## Sus scrofa FGA, Fibrinogen alpha chain

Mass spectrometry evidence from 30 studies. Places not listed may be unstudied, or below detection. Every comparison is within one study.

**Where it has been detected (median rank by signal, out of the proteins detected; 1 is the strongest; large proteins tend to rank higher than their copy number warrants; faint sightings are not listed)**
  lung  #28 of 4600 (1 study)
  lung upper lobe  #37 of 2900 (1 study)
  blood plasma  #29 of 1000 (1 study)
  endometrium  #83 of 5100 (1 study)
  lung lower lobe  #78 of 3200 (1 study)
  breast  #77 of 2200 (1 study)
  cerebrospinal fluid  #45 of 740 (1 study)
  lung  #200 of 4200 (2 studies, 75 to 330)
  right atrium  #260 of 5200 (1 study)
  liver  #240 of 3700 (2 studies, 230 to 240)
  right ventricle  #280 of 5000 (1 study)
  left ventricle  #280 of 5000 (1 study)
  left atrium  #340 of 5200 (1 study)
  cecum  #380 of 3500 (1 study)
  duodenum  #450 of 3500 (1 study)
  skeletal muscle  #450 of 3000 (1 study)
  fermented sausage (Sus scrofa with Lactococcus lactis)  #380 of 1900 (1 study)
  heart left ventricle  #430 of 2400 (2 studies, 330 to 540)
  kidney  #510 of 3300 (1 study)
  blood serum  #160 of 320 (1 study)
  artery  #410 of 2100 (1 study)
  jejunum (Sus scrofa domesticus with Porcine epidemic diarrhea virus)  #370 of 1300 (1 study)
  pancreas  #990 of 6500 (2 studies, 410 to 1600)
  stomach pylorus  #750 of 3000 (1 study)
  jejunum  #820 of 3500 (1 study)
  skeletal muscle  #440 of 780 (1 study)
  heart  #870 of 2400 (1 study)
  ileum  #1100 of 3300 (1 study)
  jejunum  #710 of 1300 (1 study)
  distal colon  #1200 of 3200 (1 study)
  proximal colon  #1400 of 3500 (1 study)
  stomach fundus  #1600 of 2400 (1 study)

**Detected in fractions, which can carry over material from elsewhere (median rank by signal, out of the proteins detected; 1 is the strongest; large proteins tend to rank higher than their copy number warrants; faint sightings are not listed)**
  heart, extracellular matrix  #2 of 530 (1 study)
  blood plasma, depleted of abundant proteins  #2 of 620 (2 studies, 1 to 4)
  breast, decellularized extracellular matrix  #31 of 1300 (1 study)
  small intestine, decellularized extracellular matrix  #29 of 320 (1 study)
  small intestine, extracellular matrix  #97 of 700 (1 study)
  stomach, decellularized extracellular matrix  #72 of 310 (1 study)
  milk, extracellular vesicles  #69 of 280 (1 study)
  liver, microsomes  #200 of 1800 (1 study)
  artery, decellularized extracellular matrix  #260 of 2400 (1 study)
  liver, microsomes  #370 of 1600 (1 study)
  kidney, cytosol  #430 of 1600 (1 study)

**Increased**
  PEDV infection vs uninfected control, in jejunum of 7-day-old piglets: 2.6-fold (n=7)
  born to hyperglycemic mothers vs born to normoglycemic mothers, in liver of 3-day-old wild-type piglets: 1.5-fold (n=9)